## Candida albicans Reticulon-like protein (orf19.11280)

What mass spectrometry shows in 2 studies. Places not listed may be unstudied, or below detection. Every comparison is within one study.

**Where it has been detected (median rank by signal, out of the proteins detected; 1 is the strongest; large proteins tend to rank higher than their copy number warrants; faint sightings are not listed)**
• cultured cells  #430 of 3300 (1 study)
• bone marrow-derived macrophages (Mus musculus with Candida albicans)  #810 of 9300 (1 study)

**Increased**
• Lee medium vs YNB minimal medium — Candida albicans SC5314 cells — 2x (n=4)
• Spider medium vs YNB minimal medium — Candida albicans SC5314 cells — 2.1x (n=4)